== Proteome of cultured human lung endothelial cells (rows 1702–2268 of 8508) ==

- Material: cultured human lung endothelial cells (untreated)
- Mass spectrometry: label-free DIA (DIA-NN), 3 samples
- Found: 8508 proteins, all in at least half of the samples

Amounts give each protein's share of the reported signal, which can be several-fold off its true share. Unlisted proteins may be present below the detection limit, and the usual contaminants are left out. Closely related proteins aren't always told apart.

symbol,name,abundance (ppm)
ANO10,Anoctamin-10,72
AP3B1,AP-3 complex subunit beta-1,72
TCERG1,Transcription elongation regulator 1,72
LSM8,U6 snRNA-associated Sm-like protein LSm8,72
FCGRT,IgG receptor FcRn large subunit p51,72
NDRG3,Protein NDRG3,72
COMT,Catechol O-methyltransferase,72
CAB39,Calcium-binding protein 39,72
HDAC1,Histone deacetylase 1,72
COA3,"Cytochrome c oxidase assembly factor 3 homolog, mitochondrial",72
POR,NADPH--cytochrome P450 reductase,72
PITPNB,Phosphatidylinositol transfer protein beta isoform,72
MCM5,DNA replication licensing factor MCM5,72
GCDH,"Glutaryl-CoA dehydrogenase, mitochondrial",72
RRM1,Ribonucleoside-diphosphate reductase large subunit,72
NDUFB1,NADH dehydrogenase [ubiquinone] 1 beta subcomplex subunit 1,72
NIT2,Omega-amidase NIT2,72
PALMD,Palmdelphin,71
ARF5,ADP-ribosylation factor 5,71
AGL,Glycogen debranching enzyme,71
CHCHD3,MICOS complex subunit MIC19,71
NAGLU,Alpha-N-acetylglucosaminidase,71
NRP2,Neuropilin-2,71
KIF18B,Kinesin-like protein KIF18B,71
PPP4R1,Serine/threonine-protein phosphatase 4 regulatory subunit 1,71
DDAH1,"N(G),N(G)-dimethylarginine dimethylaminohydrolase 1",71
UBLCP1,Ubiquitin-like domain-containing CTD phosphatase 1,71
NDUFA5,NADH dehydrogenase [ubiquinone] 1 alpha subcomplex subunit 5,71
TINAGL1,Tubulointerstitial nephritis antigen-like,71
SPNS1,Protein spinster homolog 1,71
PREPL,Prolyl endopeptidase-like,71
HSPA12B,Heat shock 70 kDa protein 12B,71
B2M,Beta-2-microglobulin,71
TTLL12,Tubulin--tyrosine ligase-like protein 12,71
SLC25A11,Mitochondrial 2-oxoglutarate/malate carrier protein,71
COX17,Cytochrome c oxidase copper chaperone,71
BOP1,Ribosome biogenesis protein BOP1,71
COPS4,COP9 signalosome complex subunit 4,71
UTRN,Utrophin,71
RAB8A,Ras-related protein Rab-8A,71
MYO5A,Unconventional myosin-Va,70
TOMM70,Mitochondrial import receptor subunit TOM70,70
IGFBP7,Insulin-like growth factor-binding protein 7,70
RRAS,Ras-related protein R-Ras,70
ITSN1,Intersectin-1,70
AGPS,"Alkyldihydroxyacetonephosphate synthase, peroxisomal",70
MRPS18A,Large ribosomal subunit protein mL66,70
FBN2,Fibrillin-2,70
NCLN,BOS complex subunit NCLN,70
GGCT,Gamma-glutamylcyclotransferase,70
UNC45A,Protein unc-45 homolog A,70
CHD4,Chromodomain-helicase-DNA-binding protein 4,69
NSUN2,RNA cytosine C(5)-methyltransferase NSUN2,69
RIC8A,Chaperone Ric-8A,69
NCEH1,Neutral cholesterol ester hydrolase 1,69
NDUFB4,NADH dehydrogenase [ubiquinone] 1 beta subcomplex subunit 4,69
DIAPH1,Protein diaphanous homolog 1,69
GNL3,Guanine nucleotide-binding protein-like 3,69
PSMD9,26S proteasome non-ATPase regulatory subunit 9,69
ACBD3,Golgi resident protein GCP60,69
TM9SF2,Transmembrane 9 superfamily member 2,69
AP3M1,AP-3 complex subunit mu-1,69
AIP,AH receptor-interacting protein,69
GATD1,Glutamine amidotransferase-like class 1 domain-containing protein 1,69
YES1,Tyrosine-protein kinase Yes,69
AKT1,RAC-alpha serine/threonine-protein kinase,69
PARP4,Protein mono-ADP-ribosyltransferase PARP4,69
AMPD2,AMP deaminase 2,69
DNPH1,5-hydroxymethyl-dUMP N-hydrolase,69
HIBCH,"3-hydroxyisobutyryl-CoA hydrolase, mitochondrial",69
NCK1,SH2/SH3 adapter protein NCK1,69
SUMF2,Inactive C-alpha-formylglycine-generating enzyme 2,69
ACP2,Lysosomal acid phosphatase,69
GOLT1B,Vesicle transport protein GOT1B,69
CMAS,N-acylneuraminate cytidylyltransferase,69
RAP2B,Ras-related protein Rap-2b,68
CCT6B,T-complex protein 1 subunit zeta-2,68
ADD1,Alpha-adducin,68
FNDC3B,Fibronectin type III domain-containing protein 3B,68
PKN1,Serine/threonine-protein kinase N1,68
MBNL1,Muscleblind-like protein 1,68
PPP3CA,Protein phosphatase 3 catalytic subunit alpha,68
PRPS2/PRPS1,Ribose-phosphate pyrophosphokinase 2,68
ESYT2,Extended synaptotagmin-2,68
RBX1,E3 ubiquitin-protein ligase RBX1,68
CERS2,Ceramide synthase 2,68
GPS1,COP9 signalosome complex subunit 1,68
SULF2,Extracellular sulfatase Sulf-2,68
ERLIN2,Erlin-2,68
IST1,IST1 homolog,68
ACSL4,Long-chain-fatty-acid--CoA ligase 4,68
NRAS/HRAS/KRAS,GTPase NRas,68
DDX6,Probable ATP-dependent RNA helicase DDX6,68
SLIRP,"SRA stem-loop-interacting RNA-binding protein, mitochondrial",68
PTPN14,Tyrosine-protein phosphatase non-receptor type 14,68
EPS15L1,Epidermal growth factor receptor substrate 15-like 1,68
GMFB,Glia maturation factor beta,68
UBQLN1,Ubiquilin-1,68
ERAP2,Endoplasmic reticulum aminopeptidase 2,68
AVL9,Late secretory pathway protein AVL9 homolog,68
PCNP,PEST proteolytic signal-containing nuclear protein,68
RAB3D,Ras-related protein Rab-3D,68
SPPL2A,Signal peptide peptidase-like 2A,67
OSBP,Oxysterol-binding protein 1,67
ATAD3A,ATPase family AAA domain-containing protein 3A,67
EIF2B3,Translation initiation factor eIF2B subunit gamma,67
SPR,Sepiapterin reductase,67
PES1,Pescadillo homolog,67
GMPPB,Mannose-1-phosphate guanylyltransferase catalytic subunit beta,67
RBM4,RNA-binding protein 4,67
CYRIB,CYFIP-related Rac1 interactor B,67
RBM25,RNA-binding protein 25,67
TRIR,Telomerase RNA component interacting RNase,67
SNW1,SNW domain-containing protein 1,67
USP7,Ubiquitin carboxyl-terminal hydrolase 7,67
NUDT4,Diphosphoinositol polyphosphate phosphohydrolase 2,67
METAP1,Methionine aminopeptidase 1,66
PYCR1,"Pyrroline-5-carboxylate reductase 1, mitochondrial",66
ENSA,Alpha-endosulfine,66
VAPB,Vesicle-associated membrane protein-associated protein B/C,66
SSRP1,FACT complex subunit SSRP1,66
RANBP6,Ran-binding protein 6,66
PLS1,Plastin-1,66
CHMP1A,Charged multivesicular body protein 1a,66
XRN2,5'-3' exoribonuclease 2,66
EXOC7,Exocyst complex component 7,66
CSTF2,Cleavage stimulation factor subunit 2,66
TRIP11,Thyroid receptor-interacting protein 11,66
WWTR1,WW domain-containing transcription regulator protein 1,66
BLVRB,Flavin reductase (NADPH),66
DRAP1,Dr1-associated corepressor,66
RABGGTA,Geranylgeranyl transferase type-2 subunit alpha,66
NDUFB6,NADH dehydrogenase [ubiquinone] 1 beta subcomplex subunit 6,66
RAB35,Ras-related protein Rab-35,66
LONP1,"Lon protease homolog, mitochondrial",66
DDX46,Probable ATP-dependent RNA helicase DDX46,66
ERLIN1,Erlin-1,66
SYNE2,Nesprin-2,66
NAA10,N-alpha-acetyltransferase 10,65
DCPS,m7GpppX diphosphatase,65
CRYL1,Lambda-crystallin homolog,65
VPS13C,Intermembrane lipid transfer protein VPS13C,65
COPS3,COP9 signalosome complex subunit 3,65
DHRS7,Dehydrogenase/reductase SDR family member 7,65
AFDN,Afadin,65
FAM98A,Protein FAM98A,65
CRKL,Crk-like protein,65
AIFM1,"Apoptosis-inducing factor 1, mitochondrial",65
GNAI3,Guanine nucleotide-binding protein G(i) subunit alpha-3,65
SUCLA2,"Succinate--CoA ligase [ADP-forming] subunit beta, mitochondrial",65
EXOC2,Exocyst complex component 2,65
PYCARD,Apoptosis-associated speck-like protein containing a CARD,65
RAP2A/RAP2B/RAP2C,Ras-related protein Rap-2a,65
PPIF,"Peptidyl-prolyl cis-trans isomerase F, mitochondrial",65
TMEM205,Transmembrane protein 205,65
ADAM10,Disintegrin and metalloproteinase domain-containing protein 10,65
PEX14,Peroxisomal membrane protein PEX14,65
MRPL11,Large ribosomal subunit protein uL11m,65
CIAO2B,Cytosolic iron-sulfur assembly component 2B,65
CHST14,Carbohydrate sulfotransferase 14,65
ENY2,Transcription and mRNA export factor ENY2,65
PTPN1,Tyrosine-protein phosphatase non-receptor type 1,65
ATP6V1C1,V-type proton ATPase subunit C 1,65
SKIC3,Superkiller complex protein 3,64
NUMB,Protein numb homolog,64
TIA1,Cytotoxic granule associated RNA binding protein TIA1,64
ME1,NADP-dependent malic enzyme,64
SLC16A1,Monocarboxylate transporter 1,64
SRSF4,Serine/arginine-rich splicing factor 4,64
HLA-H/HLA-A,"Putative HLA class I histocompatibility antigen, alpha chain H",64
CLN5,Bis(monoacylglycero)phosphate synthase CLN5,64
NDUFAB1,"Acyl carrier protein, mitochondrial",64
BAG3,BAG family molecular chaperone regulator 3,64
UHRF2,E3 ubiquitin-protein ligase UHRF2,64
NCSTN,Nicastrin,64
EXOSC6,Exosome complex component MTR3,64
MYO6,Unconventional myosin-VI,64
RABGAP1,Rab GTPase-activating protein 1,63
NCBP1,Nuclear cap-binding protein subunit 1,63
COPS8,COP9 signalosome complex subunit 8,63
ITPR3,"Inositol 1,4,5-trisphosphate-gated calcium channel ITPR3",63
SEC63,Translocation protein SEC63 homolog,63
ATP6AP2,Renin receptor,63
TXLNA,Alpha-taxilin,63
GOLGB1,Golgin subfamily B member 1,63
ELAC2,Zinc phosphodiesterase ELAC protein 2,63
ITGA3,Integrin alpha-3,63
PLD3,5'-3' exonuclease PLD3,63
LIMA1,LIM domain and actin-binding protein 1,63
TBCD,Tubulin-specific chaperone D,63
SH3BP4,SH3 domain-binding protein 4,63
EMG1,Ribosomal RNA small subunit methyltransferase NEP1,63
ANKFY1,Rabankyrin-5,63
MCM3,DNA replication licensing factor MCM3,63
CYB5R1,NADH-cytochrome b5 reductase 1,63
RBBP7,Histone-binding protein RBBP7,63
ENO2,Gamma-enolase,63
TRIM22,E3 ubiquitin-protein ligase TRIM22,63
TAF15,TATA-binding protein-associated factor 2N,63
NECTIN2,Nectin-2,63
PGGHG,Protein-glucosylgalactosylhydroxylysine glucosidase,63
CKAP5,Cytoskeleton-associated protein 5,63
RAB27A,Ras-related protein Rab-27A,63
AP1G1,AP-1 complex subunit gamma-1,63
ALDH4A1,"Delta-1-pyrroline-5-carboxylate dehydrogenase, mitochondrial",62
POTEI/POTEJ/POTEKP,POTE ankyrin domain family member I,62
ACAA1,"3-ketoacyl-CoA thiolase, peroxisomal",62
CLINT1,Clathrin interactor 1,62
RAB15,Ras-related protein Rab-15,62
C11orf98,Uncharacterized protein C11orf98,62
SCAMP4,Secretory carrier-associated membrane protein 4,62
TMCO1,Calcium load-activated calcium channel,62
TRIOBP,TRIO and F-actin-binding protein,62
SF3B5,Splicing factor 3B subunit 5,62
SIPA1,Signal-induced proliferation-associated protein 1,62
RBM8A,RNA-binding protein 8A,62
OGDH,2-oxoglutarate dehydrogenase complex component E1,62
ITPA,Inosine triphosphate pyrophosphatase,62
SLC44A2,Choline transporter-like protein 2,62
PMVK,Phosphomevalonate kinase,62
UCHL5,Ubiquitin carboxyl-terminal hydrolase isozyme L5,62
ATXN10,Ataxin-10,62
SPART,Spartin,62
CPSF7,Cleavage and polyadenylation specificity factor subunit 7,62
GOLGA2,Golgin subfamily A member 2,62
GIMAP8,GTPase IMAP family member 8,61
UQCRH,"Cytochrome b-c1 complex subunit 6, mitochondrial",61
RTCA,RNA 3'-terminal phosphate cyclase,61
SEC62,Translocation protein SEC62,61
DCTN6,Dynactin subunit 6,61
SNRNP40,U5 small nuclear ribonucleoprotein 40 kDa protein,61
MLEC,Malectin,61
SMN1,Survival motor neuron protein,61
HRAS,GTPase HRas,61
CNRIP1,CB1 cannabinoid receptor-interacting protein 1,61
JAM3,Junctional adhesion molecule C,61
PSMB8,Proteasome subunit beta type-8,61
LUZP1,Leucine zipper protein 1,61
FAF2,FAS-associated factor 2,61
TMEM35A,Novel acetylcholine receptor chaperone,61
CLU,Clusterin,61
COX6A1,"Cytochrome c oxidase subunit 6A1, mitochondrial",61
DCP1A,mRNA-decapping enzyme 1A,61
TIMM8A,Mitochondrial import inner membrane translocase subunit Tim8 A,61
MRPS11,Small ribosomal subunit protein uS11m,61
SON,Protein SON,61
USP39,Ubiquitin carboxyl-terminal hydrolase 39,61
UBFD1,Ubiquitin domain-containing protein UBFD1,60
MEMO1,Protein MEMO1,60
IL6ST,Interleukin-6 receptor subunit beta,60
SACM1L,Phosphatidylinositol-3-phosphatase SAC1,60
DAP3,Small ribosomal subunit protein mS29,60
PYGL,"Glycogen phosphorylase, liver form",60
ZNRD2,Protein ZNRD2,60
USP9Y/USP9X,Ubiquitin carboxyl-terminal hydrolase 9Y,60
GTPBP4,GTP-binding protein 4,60
KANK3,KN motif and ankyrin repeat domain-containing protein 3,60
SMC1A,Structural maintenance of chromosomes protein 1A,60
H6PD,GDH/6PGL endoplasmic bifunctional protein,60
BPNT1,"3'(2'),5'-bisphosphate nucleotidase 1",60
CASP6,Caspase-6,60
Q6ZSR9,Uncharacterized protein FLJ45252,60
STXBP3,Syntaxin-binding protein 3,59
KPNA1,Importin subunit alpha-5,59
MINPP1,Multiple inositol polyphosphate phosphatase 1,59
PAK4,Serine/threonine-protein kinase PAK 4,59
PAXBP1,PAX3- and PAX7-binding protein 1,59
ATP5PF,"ATP synthase peripheral stalk subunit F6, mitochondrial",59
CIAPIN1,Anamorsin,59
APPL1,DCC-interacting protein 13-alpha,59
NID1,Nidogen-1,59
ISOC1,Isochorismatase domain-containing protein 1,59
PSMF1,Proteasome inhibitor PI31 subunit,59
EFNB1,Ephrin-B1,59
TMEM167A,Protein kish-A,59
MRPL38,Large ribosomal subunit protein mL38,59
RBBP9,Serine hydrolase RBBP9,59
ARL1,ADP-ribosylation factor-like protein 1,59
LGMN,Legumain,59
MGAT2,"Alpha-1,6-mannosyl-glycoprotein 2-beta-N-acetylglucosaminyltransferase",59
PPIE,Peptidyl-prolyl cis-trans isomerase E,59
LYN,Tyrosine-protein kinase Lyn,59
RBM17,Splicing factor 45,58
HECTD1,E3 ubiquitin-protein ligase HECTD1,58
ARL8A,ADP-ribosylation factor-like protein 8A,58
NCOA5,Nuclear receptor coactivator 5,58
SEPHS1,"Selenide, water dikinase 1",58
OCIAD2,OCIA domain-containing protein 2,58
SEC24A,Protein transport protein Sec24A,58
SNRPB2,U2 small nuclear ribonucleoprotein B'',58
ZFR,Zinc finger RNA-binding protein,58
CYRIA,CYFIP-related Rac1 interactor A,58
NXN,Nucleoredoxin,58
GTPBP1,GTP-binding protein 1,58
PIK3C3,Phosphatidylinositol 3-kinase catalytic subunit type 3,58
GALNS,N-acetylgalactosamine-6-sulfatase,58
NDUFS2,"NADH dehydrogenase [ubiquinone] iron-sulfur protein 2, mitochondrial",58
IGFBP4,Insulin-like growth factor-binding protein 4,57
SORBS2,Sorbin and SH3 domain-containing protein 2,57
CCDC50,Coiled-coil domain-containing protein 50,57
PBXIP1,Pre-B-cell leukemia transcription factor-interacting protein 1,57
ANP32E,Acidic leucine-rich nuclear phosphoprotein 32 family member E,57
TOMM34,Mitochondrial import receptor subunit TOM34,57
LEMD2,LEM domain-containing protein 2,57
ARL6IP1,ADP-ribosylation factor-like protein 6-interacting protein 1,57
SLC30A7,Zinc transporter 7,57
CAB39L/CAB39,Calcium-binding protein 39-like,57
PICALM,Phosphatidylinositol-binding clathrin assembly protein,57
CNBP,CCHC-type zinc finger nucleic acid binding protein,57
FHOD1,FH1/FH2 domain-containing protein 1,57
TCF25,Ribosome quality control complex subunit TCF25,57
SNRPF,Small nuclear ribonucleoprotein F,57
P3H4,Endoplasmic reticulum protein SC65,57
SRPRB,Signal recognition particle receptor subunit beta,57
ACYP1,Acylphosphatase-1,57
ABHD10,"Palmitoyl-protein thioesterase ABHD10, mitochondrial",57
DCP1B,mRNA-decapping enzyme 1B,57
LAMTOR3,Ragulator complex protein LAMTOR3,57
ZDHHC13,Palmitoyltransferase ZDHHC13,57
DNASE2,Deoxyribonuclease-2-alpha,57
SART3,"Spliceosome associated factor 3, U4/U6 recycling protein",57
CHMP5,Charged multivesicular body protein 5,57
MGST1,Microsomal glutathione S-transferase 1,57
SCAMP3,Secretory carrier-associated membrane protein 3,57
POLR2F,"DNA-directed RNA polymerases I, II, and III subunit RPABC2",56
MRPL41,Large ribosomal subunit protein mL41,56
PPWD1,Peptidylprolyl isomerase domain and WD repeat-containing protein 1,56
CD47,Leukocyte surface antigen CD47,56
MT-ATP8,ATP synthase F(0) complex subunit 8,56
TMEM256,Transmembrane protein 256,56
OGT,UDP-N-acetylglucosamine--peptide N-acetylglucosaminyltransferase 110 kDa subunit,56
DUSP23,Dual specificity protein phosphatase 23,56
NUMA1,Nuclear mitotic apparatus protein 1,56
PRPF3,U4/U6 small nuclear ribonucleoprotein Prp3,56
CCS,Copper chaperone for superoxide dismutase,56
MTMR12,Myotubularin-related protein 12,56
GSPT2,Eukaryotic peptide chain release factor GTP-binding subunit ERF3B,56
GNG11,Guanine nucleotide-binding protein G(I)/G(S)/G(O) subunit gamma-11,56
CEP170,Centrosomal protein of 170 kDa,56
FHL1,Four and a half LIM domains protein 1,56
NUP43,Nucleoporin Nup43,56
WNK1,Serine/threonine-protein kinase WNK1,56
GLCE,D-glucuronyl C5-epimerase,56
USP9X,Ubiquitin carboxyl-terminal hydrolase 9X,56
SRP68,Signal recognition particle subunit SRP68,56
ZFPL1,Zinc finger protein-like 1,56
GRWD1,Glutamate-rich WD repeat-containing protein 1,56
GMDS,"GDP-mannose 4,6 dehydratase",56
SMPD1,Sphingomyelin phosphodiesterase,56
GMPPA,Mannose-1-phosphate guanylyltransferase regulatory subunit alpha,56
CORO7,Coronin-7,56
FAHD2A,"Oxaloacetate tautomerase FAHD2A, mitochondrial",56
RASA1,Ras GTPase-activating protein 1,56
MFSD10,Major facilitator superfamily domain-containing protein 10,56
NUDT2,Bis(5'-nucleosyl)-tetraphosphatase [asymmetrical],56
MIA3,Transport and Golgi organization protein 1 homolog,55
USP6NL,USP6 N-terminal-like protein,55
COL1A2,Collagen alpha-2(I) chain,55
PPP2R5D,Serine/threonine-protein phosphatase 2A 56 kDa regulatory subunit delta isoform,55
TBC1D15,TBC1 domain family member 15,55
TOMM5,Mitochondrial import receptor subunit TOM5 homolog,55
CCDC22,Coiled-coil domain-containing protein 22,55
CBFB,Core-binding factor subunit beta,55
DPP9,Dipeptidyl peptidase 9,55
SYNPO,Synaptopodin,55
UQCRB,Cytochrome b-c1 complex subunit 7,55
UBTD2/UBTD1,Ubiquitin domain-containing protein 2,55
FKBP8,Peptidyl-prolyl cis-trans isomerase FKBP8,55
ADAM15,Disintegrin and metalloproteinase domain-containing protein 15,55
MRPS16,Small ribosomal subunit protein bS16m,55
CCDC124,Coiled-coil domain-containing protein 124,55
NT5DC2,5'-nucleotidase domain-containing protein 2,55
PGM1,Phosphoglucomutase-1,55
UAP1,UDP-N-acetylhexosamine pyrophosphorylase,55
RHOT2,Mitochondrial Rho GTPase 2,55
DAZAP1,DAZ-associated protein 1,55
PRKD2,Serine/threonine-protein kinase D2,55
MIEN1,Migration and invasion enhancer 1,55
PPID,Peptidyl-prolyl cis-trans isomerase D,55
TMED4,Transmembrane emp24 domain-containing protein 4,55
ITPRID2,Protein ITPRID2,55
RRAGC,Ras-related GTP-binding protein C,55
MRTO4,mRNA turnover protein 4 homolog,55
LOXL2,Lysyl oxidase homolog 2,55
DCTPP1,dCTP pyrophosphatase 1,55
AP1S1,AP-1 complex subunit sigma-1A,54
RAB18,Ras-related protein Rab-18,54
CPD,Carboxypeptidase D,54
ACAT2,"Acetyl-CoA acetyltransferase, cytosolic",54
TNPO2,Transportin-2,54
PBDC1,Protein PBDC1,54
USP47,Ubiquitin carboxyl-terminal hydrolase 47,54
JAK1,Tyrosine-protein kinase JAK1,54
MTX1,Metaxin-1,54
ABHD14B,Putative protein-lysine deacylase ABHD14B,54
GRIPAP1,GRIP1-associated protein 1,54
AP3D1,AP-3 complex subunit delta-1,54
ADAMTS1,A disintegrin and metalloproteinase with thrombospondin motifs 1,54
INPP5D,"Phosphatidylinositol 3,4,5-trisphosphate 5-phosphatase 1",54
HCFC2,Host cell factor 2,54
PIK3C2A,Phosphatidylinositol 4-phosphate 3-kinase C2 domain-containing subunit alpha,54
TSN,Translin,54
TCAF2,TRPM8 channel-associated factor 2,54
MCFD2,Multiple coagulation factor deficiency protein 2,54
PRKAA1,5'-AMP-activated protein kinase catalytic subunit alpha-1,54
PEX11B,Peroxisomal membrane protein 11B,54
UBE2L6,Ubiquitin/ISG15-conjugating enzyme E2 L6,54
FN3KRP,Ketosamine-3-kinase,54
IMPDH1,Inosine-5'-monophosphate dehydrogenase 1,54
FKBP5,Peptidyl-prolyl cis-trans isomerase FKBP5,54
CUL2,Cullin-2,54
CUL1,Cullin-1,54
GIMAP7,GTPase IMAP family member 7,54
TSG101,Tumor susceptibility gene 101 protein,54
OSGEP,tRNA N6-adenosine threonylcarbamoyltransferase,54
GMFG,Glia maturation factor gamma,54
UBR4,E3 ubiquitin-protein ligase UBR4,54
SKIC8,Superkiller complex protein 8,54
FUCA1,Tissue alpha-L-fucosidase,54
TECR,Very-long-chain enoyl-CoA reductase,53
MRPL50,Large ribosomal subunit protein mL50,53
PPP4C,Serine/threonine-protein phosphatase 4 catalytic subunit,53
GCLM,Glutamate--cysteine ligase regulatory subunit,53
IGBP1,Immunoglobulin-binding protein 1,53
GPD2,"Glycerol-3-phosphate dehydrogenase, mitochondrial",53
ARMT1,Damage-control phosphatase ARMT1,53
GALNT1,Polypeptide N-acetylgalactosaminyltransferase 1,53
NRDC,Nardilysin,53
CMC1,COX assembly mitochondrial protein homolog,53
ALG5,Dolichyl-phosphate beta-glucosyltransferase,53
COPS5,COP9 signalosome complex subunit 5,53
PCDH1,Protocadherin-1,53
RPA1,Replication protein A 70 kDa DNA-binding subunit,53
SRP72,Signal recognition particle subunit SRP72,53
CDC42EP2,Cdc42 effector protein 2,53
PUDP,Pseudouridine-5'-phosphatase,53
DNAJC13,DnaJ homolog subfamily C member 13,53
NDUFS5,NADH dehydrogenase [ubiquinone] iron-sulfur protein 5,53
SRSF5,Serine/arginine-rich splicing factor 5,53
TNPO3,Transportin-3,53
ZNF326,DBIRD complex subunit ZNF326,53
EMC7,Endoplasmic reticulum membrane protein complex subunit 7,53
FHL3,Four and a half LIM domains protein 3,53
SERPINB2,Plasminogen activator inhibitor 2,53
DR1,Protein Dr1,53
LSM12,Protein LSM12,53
LRPAP1,Alpha-2-macroglobulin receptor-associated protein,53
PPFIBP1,Liprin-beta-1,53
CUL3,Cullin-3,53
SYNE3,Nesprin-3,52
MRPL13,Large ribosomal subunit protein uL13m,52
ENTPD1,Ectonucleoside triphosphate diphosphohydrolase 1,52
TXNDC9,Thioredoxin domain-containing protein 9,52
NDUFA7,NADH dehydrogenase [ubiquinone] 1 alpha subcomplex subunit 7,52
ECI1,"Enoyl-CoA delta isomerase 1, mitochondrial",52
PRRC1,Protein PRRC1,52
GAPVD1,GTPase-activating protein and VPS9 domain-containing protein 1,52
PTRH2,"Peptidyl-tRNA hydrolase 2, mitochondrial",52
NFU1,"NFU1 iron-sulfur cluster scaffold homolog, mitochondrial",52
MYLK,"Myosin light chain kinase, smooth muscle",52
IMPA1,Inositol monophosphatase 1,52
RNF213,E3 ubiquitin-protein ligase RNF213,52
CD99,CD99 antigen,52
TSFM,"Elongation factor Ts, mitochondrial",52
ATP6AP1,V-type proton ATPase subunit S1,52
NUP85,Nuclear pore complex protein Nup85,52
ADPRS,ADP-ribosylhydrolase ARH3,52
PDCD11,Protein RRP5 homolog,52
HDGFL2,Hepatoma-derived growth factor-related protein 2,52
PTPN12,Tyrosine-protein phosphatase non-receptor type 12,52
PPP5C,Serine/threonine-protein phosphatase 5,51
FNBP1L,Formin-binding protein 1-like,51
PSMD10,26S proteasome non-ATPase regulatory subunit 10,51
TKTL2,Transketolase-like protein 2,51
PKLR,Pyruvate kinase PKLR,51
PRPF31,U4/U6 small nuclear ribonucleoprotein Prp31,51
SNRK,SNF-related serine/threonine-protein kinase,51
GAMT,Guanidinoacetate N-methyltransferase,51
AGRN,Agrin,51
PDXDC1,Pyridoxal-dependent decarboxylase domain-containing protein 1,51
MYCBP,c-Myc-binding protein,51
DNAJB1,DnaJ homolog subfamily B member 1,51
RUFY1,RUN and FYVE domain-containing protein 1,51
MRPL43,Large ribosomal subunit protein mL43,51
TMEM11,"Transmembrane protein 11, mitochondrial",51
PCDH12,Protocadherin-12,51
BRIX1,Ribosome biogenesis protein BRX1 homolog,51
MAPRE2,Microtubule-associated protein RP/EB family member 2,51
FTSJ3,pre-rRNA 2'-O-ribose RNA methyltransferase FTSJ3,51
OXCT1,"Succinyl-CoA:3-ketoacid coenzyme A transferase 1, mitochondrial",51
MRPL39,Large ribosomal subunit protein mL39,51
ASL,Argininosuccinate lyase,51
MRPL19,Large ribosomal subunit protein bL19m,51
DIABLO,Diablo IAP-binding mitochondrial protein,51
CAV2,Caveolin-2,51
SYNGR2,Synaptogyrin-2,51
UFL1,E3 UFM1-protein ligase 1,51
XPOT,Exportin-T,51
GIT1,ARF GTPase-activating protein GIT1,51
AASDHPPT,L-aminoadipate-semialdehyde dehydrogenase-phosphopantetheinyl transferase,51
MRPL47,Large ribosomal subunit protein uL29m,51
RRS1,Ribosome biogenesis regulatory protein homolog,51
FIP1L1,Pre-mRNA 3'-end-processing factor FIP1,50
NIT1,Deaminated glutathione amidase,50
LSM14A,Protein LSM14 homolog A,50
ADGRL4,Adhesion G protein-coupled receptor L4,50
THOP1,Thimet oligopeptidase,50
POLR2D,DNA-directed RNA polymerase II subunit RPB4,50
RCN2,Reticulocalbin-2,50
GIMAP1,GTPase IMAP family member 1,50
RBMS1,"RNA-binding motif, single-stranded-interacting protein 1",50
SPTLC2,Serine palmitoyltransferase 2,50
COPS7A,COP9 signalosome complex subunit 7a,50
THSD4,Thrombospondin type-1 domain-containing protein 4,50
VPS35L,VPS35 endosomal protein-sorting factor-like,50
SULT1A1,Sulfotransferase 1A1,50
WDR18,WD repeat-containing protein 18,50
VRK1,Serine/threonine-protein kinase VRK1,50
HYAL2,Hyaluronidase-2,50
NOL10,Nucleolar protein 10,50
CHMP1B,Charged multivesicular body protein 1b,50
DUT,"Deoxyuridine 5'-triphosphate nucleotidohydrolase, mitochondrial",50
GSTM1,Glutathione S-transferase Mu 1,50
ZC3HAV1,Zinc finger CCCH-type antiviral protein 1,50
CCNK,Cyclin-K,50
TGOLN2,Trans-Golgi network integral membrane protein 2,50
ALDH16A1,Aldehyde dehydrogenase family 16 member A1,50
CLPTM1,Putative lipid scramblase CLPTM1,50
HECTD3,E3 ubiquitin-protein ligase HECTD3,50
EXOC3,Exocyst complex component 3,49
SCFD1,Sec1 family domain-containing protein 1,49
CNOT1,CCR4-NOT transcription complex subunit 1,49
MICOS10,MICOS complex subunit MIC10,49
DDX18,ATP-dependent RNA helicase DDX18,49
FAM136A,Protein FAM136A,49
MMS19,MMS19 nucleotide excision repair protein homolog,49
LPCAT2,Lysophosphatidylcholine acyltransferase 2,49
ABCD3,ATP-binding cassette sub-family D member 3,49
CISD2,CDGSH iron-sulfur domain-containing protein 2,49
ARFGAP2,ADP-ribosylation factor GTPase-activating protein 2,49
NDUFA6,NADH dehydrogenase [ubiquinone] 1 alpha subcomplex subunit 6,49
VPS18,Vacuolar protein sorting-associated protein 18 homolog,49
UBTF,Nucleolar transcription factor 1,49
SYMPK,Symplekin,49
SAR1B,Small COPII coat GTPase SAR1B,49
FNTA,Protein farnesyltransferase/geranylgeranyltransferase type-1 subunit alpha,49
TMX4,Thioredoxin-related transmembrane protein 4,49
SLC25A20,Mitochondrial carnitine/acylcarnitine carrier protein,49
ICMT,Protein-S-isoprenylcysteine O-methyltransferase,49
ATP5IF1,"ATPase inhibitor, mitochondrial",49
TP53I11,Tumor protein p53-inducible protein 11,49
SLC2A1,"Solute carrier family 2, facilitated glucose transporter member 1",49
PMPCB,Mitochondrial-processing peptidase subunit beta,49
DOCK4,Dedicator of cytokinesis protein 4,49
NOC2L,Nucleolar complex protein 2 homolog,49
STUB1,E3 ubiquitin-protein ligase CHIP,49
NUBP2,Cytosolic Fe-S cluster assembly factor NUBP2,49
LRRC8A,Volume-regulated anion channel subunit LRRC8A,49
ATG7,Ubiquitin-like modifier-activating enzyme ATG7,49
ASAH1,Acid ceramidase,49
SCPEP1,Retinoid-inducible serine carboxypeptidase,49
POLR2A,DNA-directed RNA polymerase II subunit RPB1,49
EDC4,Enhancer of mRNA-decapping protein 4,48
TRO/MAGED2,Trophinin,48
ARL2,ADP-ribosylation factor-like protein 2,48
BID,BH3-interacting domain death agonist,48
GUSB,Beta-glucuronidase,48